== CIAO2B (Cytosolic iron-sulfur assembly component 2B) in Sus scrofa [A0A286ZVK9] ==

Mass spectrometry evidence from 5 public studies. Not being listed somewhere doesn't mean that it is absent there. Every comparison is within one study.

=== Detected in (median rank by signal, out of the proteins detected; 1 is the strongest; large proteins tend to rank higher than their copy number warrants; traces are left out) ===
* pancreatic ductal organoids — no. 2700 of 8300 (1 study)
* liver — no. 2400 of 5600 (1 study)
* lung — no. 2500 of 4600 (1 study)
* pancreas — no. 4000 of 6900 (1 study)
* longissimus dorsi muscle — no. 3500 of 5100 (1 study)

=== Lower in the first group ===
* longissimus dorsi muscle of small-body Lijiang pigs; 6 months vs 0 months old, small-body Lijiang pigs: 2× (n=3)